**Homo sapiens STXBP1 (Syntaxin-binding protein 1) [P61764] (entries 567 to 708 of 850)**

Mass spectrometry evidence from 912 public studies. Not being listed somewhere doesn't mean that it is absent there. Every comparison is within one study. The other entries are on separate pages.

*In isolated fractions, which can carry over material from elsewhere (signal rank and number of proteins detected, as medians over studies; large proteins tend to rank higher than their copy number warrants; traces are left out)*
- substantia nigra pars compacta, neuromelanin granules | #57 of 1200 (1 study)
- brain, extracellular matrix | #62 of 1200 (1 study)
- retina, RIPA buffer extract | #120 of 4600 (1 study)
- middle frontal gyrus, membranes | #81 of 1700 (1 study)
- angular gyrus, sarkosyl-insoluble fraction | #180 of 7500 (1 study)
- neuroblastoma xenograft, plasma membrane | #160 of 4300 (1 study)
- NBL-S cells, plasma membrane | #170 of 4800 (1 study)
- subventricular zone, extracellular matrix | #69 of 700 (1 study)
- brain, total lysate | #86 of 1100 (1 study)
- retina, extracellular vesicles | #97 of 1300 (1 study)
- hippocampus, lysis buffer extract | #180 of 4300 (1 study)
- brain white matter, myelin | #190 of 4600 (1 study)
- substantia nigra, neuromelanin granules | #120 of 1800 (1 study)
- prefrontal cortex, extracellular matrix | #59 of 350 (1 study)
- fetal cortex cerebroids, cellular CHAPS-soluble fraction | #170 of 2700 (1 study)
- cerebral organoids, extracellular vesicles | #140 of 1300 (1 study)
- caudate nucleus, extracellular vesicles | #120 of 840 (1 study)
- hippocampus, extracellular matrix | #99 of 500 (1 study)
- NGP cells, plasma membrane | #340 of 5500 (1 study)
- fetal cortex cerebroids, insoluble extracellular matrix fraction | #230 of 2500 (1 study)
- IMR-5 cells, plasma membrane | #310 of 4500 (1 study)
- prefrontal cortex, extracellular vesicles | #140 of 820 (1 study)
- spinal cord, insoluble fraction | #120 of 690 (1 study)
- fetal cortex cerebroids, soluble ECM fraction | #250 of 2800 (1 study)
- SH-SY5Y cells, plasma membrane | #340 of 4600 (1 study)
- SH-SY5Y cells, mitochondria | #290 of 3000 (1 study)
- brain microvessels, microvessels | #230 of 1600 (1 study)
- SK-N-BE(2)-C cells, plasma membrane | #430 of 4900 (1 study)
- Kelly cells, plasma membrane | #370 of 3400 (1 study)
- Brodmann area 39 cortex, sarkosyl-insoluble fraction | #230 of 1200 (1 study)
- hippocampus, RIPA buffer extract | #440 of 4200 (1 study)
- iPSC-derived astrocytes, extracellular vesicles | #420 of 3600 (1 study)
- metastatic melanoma tissue, extracellular vesicles | #540 of 6000 (1 study)
- virions (Human betaherpesvirus 5 with Homo sapiens) | #370 of 2800 (1 study)
- HEK293T cells, extracellular vesicles | #480 of 4200 (1 study)
- HEK293T cells, lysosomes | #420 of 2700 (1 study)
- NLF cells, plasma membrane | #520 of 4300 (1 study)
- hippocampus, extracellular vesicles | #240 of 870 (1 study)
- A549 cells, late endosomes (Homo sapiens with Influenza A virus) | #740 of 7200 (1 study)
- iPSC-derived astrocytes, extracellular vesicles (Homo sapiens with JC polyomavirus) | #530 of 3600 (1 study)
- fibroblasts, organelles (Homo sapiens with Murine respirovirus) | #770 of 6700 (1 study)
- LAPC-4 cells, extracellular vesicles | #720 of 5600 (1 study)
- fibroblasts, organelles | #790 of 6700 (1 study)
- K562 cells, lysosomes | #620 of 3700 (1 study)
- K562 cells, lysosomal insoluble fraction | #620 of 3600 (1 study)
- ARPE-19 cells, late endosomes | #510 of 2400 (1 study)
- SW480 cells, extracellular vesicles | #470 of 2000 (1 study)
- trophectoderm stem cells, extracellular vesicles | #500 of 2300 (1 study)
- HBEC34-KT cells, culture medium | #760 of 5000 (1 study)
- HIPEC cells, extracellular vesicles | #520 of 2200 (1 study)
- ARPE-19 cells, early endosomes | #570 of 2600 (1 study)
- stem cells from human exfoliated deciduous teeth, culture medium | #540 of 2100 (1 study)
- C-33 A cells, cytoplasm | #580 of 2300 (1 study)
- HIPEC cells, extracellular vesicles (Homo sapiens with Human betaherpesvirus 5) | #600 of 2300 (1 study)
- glioblastoma cells, mitochondria-associated membranes | #1200 of 7500 (1 study)
- retinal pigment epithelium, mitochondria-enriched fraction | #930 of 4100 (1 study)
- amniotic fluid, extracellular vesicles | #950 of 4100 (2 studies, 680 to 1200)
- A549 cells, early endosomes (Homo sapiens with Influenza A virus) | #1300 of 7400 (1 study)
- Jurkat cells, extracellular vesicles | #1000 of 4600 (1 study)
- Expi293F cells, extracellular vesicles | #800 of 2900 (1 study)
- engineered vascular tissue, ECM-enriched extract (guanidine) | #1300 of 7800 (1 study)
- vascular smooth muscle cells, extracellular vesicles | #970 of 3900 (1 study)
- SK-N-AS cells, plasma membrane | #1100 of 4400 (1 study)
- engineered vascular tissue, soluble extract | #1500 of 8100 (1 study)
- RPE1 cells, chromatin | #1300 of 4600 (1 study)
- fibroblasts, nucleus (Homo sapiens with Murine respirovirus) | #1700 of 6600 (1 study)
- fibroblasts, nucleus | #1700 of 6600 (1 study)
- IMR-90 cells, insoluble fraction | #1800 of 7300 (1 study)
- HEK293T cells, microsomes | #1900 of 6400 (1 study)

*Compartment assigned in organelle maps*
- plasma membrane (UniProt gives cytoplasm and cytosol) | MRC-5 cells, HFFF2 cells, fibroblasts, U2OS cells, HEK293 cells, A549 cells

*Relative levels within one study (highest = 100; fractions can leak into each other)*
- skin cancer cell lines 100, thyroid cancer cells 72, pleura cancer cell lines 70, central nervous system cancer cell lines 66, down to esophagus cancer cell lines 14
- SK-BR-3 cells 100, BT-549 cells 87, HCC1569 cells 55, HCC1937 cells 47, down to LCC2 cells 34
- HCC1143 cells 100, SUM149PT cells 63, HCC1419 cells 62, MCF7 cells 56, down to CAL-51 cells 37
- cortical neurons 100, neural progenitor cells 1, induced pluripotent stem cells 1
- hepatic stellate cells 100, liver sinusoidal endothelial cells 57, Kupffer cells 5
- foreskin fibroblasts 100, induced pluripotent stem cells 58, embryoid bodies 53
- RKO cells 100, HT-29 cells 58, induced pluripotent stem cells 55
- foreskin fibroblasts 100, embryoid bodies 51, embryonic stem cells 50
- SK-MEL-3 cells 100, G-361 cells 69, SK-MEL-1 cells 55, SH-4 cells 36, down to RPMI-7951 cells 11
- Jurkat cells 100, A3 cells 82, COG-LL-317 cells 71, PF-382 cells 70, down to COG-LL-356h cells 16
- COR-L24 cells 100, TT cells 67, KYSE-270 cells 17, SU.86.86 cells 15
- spinal cord 100, subplate 73, cerebellar white matter 54, cerebellar cortex 39, down to lateral ganglionic eminence 7
- fractions of trophectoderm stem cells: extracellular vesicles 100, nanovesicles 13, whole 9
- Jurkat cells 100, SK-N-AS cells 49, HEK293T cells 41, CAL-33 cells 15
- skull 100, pelvis 36, vertebra 29
- adipocytes 100, white adipose tissue 76, stromal vascular fraction 22
- RPE1 cells 100, HEK293T cells 70, HCT116 cells 60, U2OS cells 52
- PLC/PRF/5 cells 100, SNU-182 cells 86, PH5CH hepatocytes 86, HLF cells 76, down to Hep3B cells 3
- SK-MEL-2 cells 100, BLM cells 66, Jurkat cells 45, LPS141 cells 41, down to A431 cells 16
- PANC-1 cells 100, MIA PaCa-2 cells 77, Panc 10.05 cells 44, SW1990 cells 34, down to AsPC-1 cells 3
- GAMG cells 100, RKO cells 57, Jurkat cells 42, HEK293 cells 23, down to K562 cells 10
- PLC/PRF/5 cells 100, SNU-182 cells 87, PH5CH cells 86, HLF cells 76, down to Hep3B cells 3
- A2780 cells 100, ES-2 cells 84, KURAMOCHI cells 64, IGROV1 cells 60, down to NIH:OVCAR-3 cells 22
- K562 cells 100, MOLM-16 cells 57, NOMO-1 cells 40
- MDA-MB-231 cells 100, BT-549 cells 57, MCF10A cells 5
- fractions of MDA-MB-231 cells: small extracellular vesicles 100, large extracellular vesicles 95, blebbisomes 52, motile vesicles 35

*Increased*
- BRAF-inhibitor-resistant A375R vs parental A375, both DMSO-treated, in BRAF-inhibitor-resistant human A375R melanoma cells selected with PLX4032 vs human A375 melanoma cells: 1.5-fold (n=4)
- adrenocortical tumour vs normal adrenal tissue, in adrenal gland tissue from children: 1.7-fold (n=32)
- term vs second trimester gestation, in extracellular vesicles isolated from human amniotic fluid: 1.5-fold (n=6)
- BT-549 triple-negative breast cancer cells vs non-tumorigenic MCF-10A cells, in human BT-549 breast cancer cells vs human MCF-10A breast epithelial cells: 11-fold (n=9)
- INCB054329 vs vehicle in DSP-corrected organoids, in human pluripotent stem cell-derived cardiac organoids (DM-matured) with corrected DSP gene: 1.8-fold (n=4)
- tazemetostat vs DMSO, wild-type HIV-1 infection, in human CD4+ T cells infected in vitro with wild-type HIV-1: 1.9-fold (n=6)
- day 43 vs day 0 of differentiation, in human cerebral organoids derived from stem cells: 1.4-fold (n=4)
- day 70 vs day 0 of differentiation, in human cerebral organoids derived from stem cells: 2.3-fold (n=4)
- day 120 vs day 0 of differentiation, in human cerebral organoids derived from stem cells: 2.5-fold (n=4)
- neurons vs neural progenitor cells, in cortical neurons differentiated from human induced pluripotent stem cells vs neural progenitor cells differentiated from human induced pluripotent stem cells: 270-fold (n=6)
- cortical organoids (IDMA medium) vs undifferentiated iPSCs, in 10-week cortical organoids differentiated from human induced pluripotent stem cells vs human induced pluripotent stem cells (UCLiOO017-A-1 line): 21-fold (n=3)
- cortical organoids (BrainPhys medium) vs undifferentiated iPSCs, in 10-week cortical organoids differentiated from human induced pluripotent stem cells vs human induced pluripotent stem cells (UCLiOO017-A-1 line): 23-fold (n=3)
- 14 days of differentiation (PBS) vs undifferentiated, in human neural stem cells differentiated in culture for 14 days vs human neural stem cells in culture: 7.6-fold (n=3)
- 30 days of differentiation vs undifferentiated stem cells, in human neocortex-derived neuroepithelial stem cell cultures: 1.8-fold (n=3)
- 60 days of differentiation vs undifferentiated stem cells, in human neocortex-derived neuroepithelial stem cell cultures: 1.7-fold (n=3)
- 90 days of differentiation vs undifferentiated stem cells, in human neocortex-derived neuroepithelial stem cell cultures: 2.9-fold (n=3)
- 120 days of differentiation vs undifferentiated stem cells, in human neocortex-derived neuroepithelial stem cell cultures: 1.8-fold (n=2)
- gefitinib-resistant HCC827/GR vs parental HCC827, in human HCC827 lung adenocarcinoma cells: 1.8-fold (n=3)
- TSPAN2 overexpression vs CD63 overexpression, in extracellular vesicles from human HEK-293T cells: 2.3-fold (n=3)
- sodium butyrate (0.5 mM, 5 days) vs undifferentiated, in human HL-60 clone 15 cells: 3.4-fold (n=4)
- miR-940 overexpression vs control pre-miR transfection, in human HT-1080 fibrosarcoma cells: 2.1-fold (n=4)
- PSTK knockout vs wild type, in human HT-1080 cells: 1.5-fold (n=5)
- PSTK knockout vs wild type, both treated with BSO, in human HT-1080 cells: 1.7-fold (n=5)
- 50 µM mitragynine (24 h) vs DMSO vehicle, in human HT-29 colorectal adenocarcinoma cells: 1.6-fold (n=5)
- ionizing radiation-induced senescence vs proliferating cells, in human hTERT RPE-1 retinal pigment epithelial cells: 1.8-fold (n=4)
- PHLDA1 silencing vs control shRNA, in human IMR-32 neuroblastoma cells stably transduced with shRNA lentivirus: 1.9-fold (n=5)
- Inflachromene (5 days) vs untreated, in proliferative early-passage human IMR90 lung fibroblasts: 1.9-fold (n=3)
- serum starvation (0.01% FBS, 1 day) vs complete medium, in proliferative early-passage human IMR90 lung fibroblasts: 1.9-fold (n=3)
- Ngn2-induced neurons (18 days) vs hiPSCs, in human hiPSC-derived Ngn2-induced neurons vs human hiPSCs: 29-fold (n=2)
- day 1 vs day 0 of neuronal differentiation, in H9 human embryonic stem cells differentiating into induced neurons by NGN2 induction: 1.6-fold (n=2)
- day 2 vs day 0 of neuronal differentiation, in H9 human embryonic stem cells differentiating into induced neurons by NGN2 induction: 2.3-fold (n=2)
- day 4 vs day 0 of neuronal differentiation, in H9 human embryonic stem cells differentiating into induced neurons by NGN2 induction: 2.8-fold (n=2)
- day 6 vs day 0 of neuronal differentiation, in H9 human embryonic stem cells differentiating into induced neurons by NGN2 induction: 3.3-fold (n=2); this study has 3 more such comparisons
- 9 days of differentiation vs undifferentiated iPSCs, in human iPSC-derived NGN2-induced glial-free excitatory neurons (igNeurons) differentiated from iPSCs: 16-fold (n=3)
- day 15 vs day 9 of differentiation, in human iPSC-derived NGN2-induced glial-free excitatory neurons (igNeurons) differentiated from iPSCs: 1.6-fold (n=3)
- day 40 neurons vs undifferentiated iPSCs, in human iPSC-derived NGN2-induced glial-free excitatory neurons (igNeurons) differentiated from iPSCs: 54-fold (n=3)
- day 7 of neuronal induction vs undifferentiated iPSCs, in human iPSC-derived cells carrying doxycycline-inducible NGN2, cultured feeder-free: 12-fold (n=3)
- day 14 of neuronal induction vs undifferentiated iPSCs, in human iPSC-derived cells carrying doxycycline-inducible NGN2, cultured feeder-free: 16-fold (n=3)
- day 60 vs day 5 of maturation, cTnC D65A mutant, in human iPSC-derived cardiomyocytes: 2.5-fold (n=3)
- day 3 of neuronal differentiation vs undifferentiated iPSCs, in human KOLF2.1J iPSCs differentiated into neurons in culture: 4-fold (n=5)
- day 7 of neuronal differentiation vs undifferentiated iPSCs, in human KOLF2.1J iPSCs differentiated into neurons in culture: 11-fold (n=5)
- day 10 of neuronal differentiation vs undifferentiated iPSCs, in human KOLF2.1J iPSCs differentiated into neurons in culture: 15-fold (n=5)
- day 14 of neuronal differentiation vs undifferentiated iPSCs, in human KOLF2.1J iPSCs differentiated into neurons in culture: 20-fold (n=5); this study has 2 more such comparisons
- day 1 vs day 0 of doxycycline-induced NGN3 differentiation, in human NGN3-inducible iPSC-derived neurons (NGN3m line) differentiated in culture: 3.1-fold (n=3)
- day 3 vs day 0 of doxycycline-induced NGN3 differentiation, in human NGN3-inducible iPSC-derived neurons (NGN3m line) differentiated in culture: 6.1-fold (n=3)
- day 5 vs day 0 of doxycycline-induced NGN3 differentiation, in human NGN3-inducible iPSC-derived neurons (NGN3m line) differentiated in culture: 11-fold (n=3)